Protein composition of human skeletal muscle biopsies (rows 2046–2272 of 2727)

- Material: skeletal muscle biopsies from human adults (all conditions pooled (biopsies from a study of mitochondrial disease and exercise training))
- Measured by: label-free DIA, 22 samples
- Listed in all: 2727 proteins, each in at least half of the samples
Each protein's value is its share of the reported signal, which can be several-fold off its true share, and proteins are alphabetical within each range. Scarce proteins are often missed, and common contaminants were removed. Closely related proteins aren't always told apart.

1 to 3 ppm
AARSD1 [Q9BTE6]; AASDHPPT [Q9NRN7]; ABCF1 [Q8NE71]; ABRA [Q8N0Z2]; ACACB [O00763]; ACTR10 [Q9NZ32]; ADA [P00813]; ADI1 [Q9BV57]; AGFG1 [P52594]; AGPAT3 [Q9NRZ7]; AHSP [Q9NZD4]; AIMP2 [Q13155]; AKAP12 [Q02952]; ALDH16A1 [Q8IZ83]; AP1G1 [O43747]; AP2M1 [Q96CW1]; APMAP [Q9HDC9]; ARCN1 [P48444]; ARF6 [P62330]; ARHGAP1 [Q07960]; ARHGAP17 [Q68EM7]; ARL1 [P40616]; ARL3 [P36405]; ARMC1 [Q9NVT9]; ARPC3 [O15145]; ARPC5L [Q9BPX5].
ASB2 [Q96Q27]; ATP2B4 [P23634]; ATP6V1G1 [O75348]; ATXN10 [Q9UBB4]; BABAM1 [Q9NWV8]; BAG6 [P46379]; BRCC3 [P46736]; CAPRIN1 [Q14444]; CCDC47 [Q96A33]; CD34 [P28906]; CD44 [P16070]; CD47 [Q08722]; CHDH [Q8NE62]; CHMP3 [Q9Y3E7]; CLASP1 [Q7Z460]; CLASP2 [O75122]; CLEC3B [P05452]; CLINT1 [Q14677]; CNN3 [Q15417]; CNP [P09543]; COA4 [Q9NYJ1]; COA7 [Q96BR5]; COPE [O14579]; COPZ1 [P61923]; CSK [P41240]; CSNK1A1 [P48729].
CTNNA1 [P35221]; DBNL [Q9UJU6]; DCTN4 [Q9UJW0]; DCUN1D1 [Q96GG9]; DDI2 [A0AA34QVL7]; DDX5 [P17844]; DHX15 [O43143]; DIP2C [Q9Y2E4]; DNAJB6 [O75190]; DNAJC7 [Q99615]; DRG1 [Q9Y295]; EARS2 [Q5JPH6]; EEFSEC [P57772]; EIF2B3 [Q9NR50]; ENPP4 [Q9Y6X5]; EPS15 [P42566]; ERO1A [Q96HE7]; FAM120A [Q9NZB2]; FAM120B [Q96EK7]; FAM210A [Q96ND0]; FAM98B [Q52LJ0]; FBLN2 [P98095]; FBLN5 [Q9UBX5]; FGGY [Q96C11]; FKBP5 [Q13451]; FRMD3 [A2A2Y4].
FSCN1 [Q16658]; GCLC [P48506]; GGA1 [Q9UJY5]; GMPR2 [Q9P2T1]; GNA11 [P29992]; GNG2 [G3V3J9]; GORASP2 [Q9H8Y8]; HCCS [P53701]; HDLBP [Q00341]; HGH1 [Q9BTY7]; HGS [O14964]; HIF1AN [Q9NWT6]; HMGA1 [P17096]; HMGN1 [P05114]; HOOK3 [Q86VS8]; HSCB [Q8IWL3]; HSPA4L [O95757]; HSPH1 [Q92598]; IGKV4-1 [P06312]; ITIH5 [Q86UX2]; JCHAIN [P01591]; JPT2 [Q9H910]; KIF1B [O60333]; KLC1 [Q07866]; KLC2 [Q9H0B6]; KLC4 [Q9NSK0].
LACTB2 [Q53H82]; LAMA5 [O15230]; LGALS3BP [Q08380]; LSM4 [Q9Y4Z0]; LSM6 [P62312]; LXN [Q9BS40]; MARS1 [P56192]; MCAM [P43121]; METAP1 [P53582]; MFF [Q9GZY8]; MMRN2 [Q9H8L6]; MRPL17 [Q9NRX2]; MRPL19 [P49406]; MRPL37 [Q9BZE1]; MRPL50 [Q8N5N7]; MRPS17 [Q9Y2R5]; MRPS21 [P82921]; MRPS28 [Q9Y2Q9]; MRPS31 [Q92665]; MRPS6 [P82932]; MRRF [Q96E11]; NCALD [P61601]; NCLN [Q969V3]; NDUFAF2 [Q8N183]; NDUFAF5 [Q5TEU4]; NDUFAF7 [Q7L592].
NEDD8-MDP1 [E9PL57]; NEK7 [Q8TDX7]; NEK9 [Q8TD19]; NFS1 [Q9Y697]; NGLY1 [Q96IV0]; NTMT1 [Q9BV86]; NUP93 [Q8N1F7]; OPA3 [Q9H6K4]; OTUD6B [Q8N6M0]; PACSIN2 [Q9UNF0]; PARVA [Q9NVD7]; PCMTD1 [Q96MG8]; PDCD6 [O75340]; PDCL3 [Q9H2J4]; PDF [Q9HBH1]; PDK1 [Q15118]; PECAM1 [P16284]; PGM2 [Q96G03]; PGM3 [O95394]; PIP4K2B [P78356]; PITPNB [P48739]; PLCL1 [Q15111]; PLEKHF1 [Q96S99]; PML [P29590]; PNP [P00491]; POLDIP2 [Q9Y2S7].
PPM1F [P49593]; PPP2R3A [Q06190]; PRKAG3 [Q9UGI9]; PTPMT1 [Q8WUK0]; QNG1 [Q5T6V5]; RAB6A [P20340]; RABL3 [Q5HYI8]; RASA4/RASA4B [O43374]; RBM20 [Q5T481]; RBM8A [Q9Y5S9]; RCC1 [P18754]; REXO2 [Q9Y3B8]; RIC8A [Q9NPQ8]; RILP [Q96NA2]; RPA1 [P27694]; RPL37A [P61513]; RRAGD/RRAGC [Q9NQL2]; RRM2B [Q7LG56]; RWDD1 [Q9H446]; SAMHD1 [Q9Y3Z3]; SCAMP3 [O14828]; SCO2 [O43819]; SEPTIN7 [Q16181]; SF3B3 [Q15393]; SH3KBP1 [Q96B97]; SKIC3 [Q6PGP7].
SKIC8 [Q9GZS3]; SLC29A1 [Q99808]; SNRNP200 [O75643]; SNRPD2 [P62316]; SNU13 [P55769]; SNX12 [Q9UMY4]; SNX27 [Q96L92]; SPAG9 [O60271]; SQSTM1 [Q13501]; SRM [P19623]; SRRT [Q9BXP5]; STAT3 [P40763]; STT3A [P46977]; STT3B [Q8TCJ2]; STX7 [O15400]; STXBP3 [O00186]; SULT1A1 [P50225]; SURF4 [O15260]; TBC1D4 [O60343]; TBRG4 [Q969Z0]; TFRC [P02786]; THNSL1 [Q8IYQ7]; THTPA [Q9BU02]; TKT [P29401]; TM6SF1 [Q9BZW5]; TM7SF2 [O76062].
TMED4 [Q7Z7H5]; TMEM65 [Q6PI78]; TNPO2 [O14787]; TPPP [O94811]; TTC1 [Q99614]; U2AF2 [P26368]; UBE2H [P62256]; UBE2R2 [Q712K3]; UBXN4 [Q92575]; UFL1 [O94874]; UPF1 [Q92900]; UQCC1 [Q9NVA1]; UROD [P06132]; USP47 [Q96K76]; USP7 [Q93009]; VKORC1L1 [Q8N0U8]; VPS13C [Q709C8]; XPO7 [Q9UIA9]; ZBTB8OS [Q8IWT0].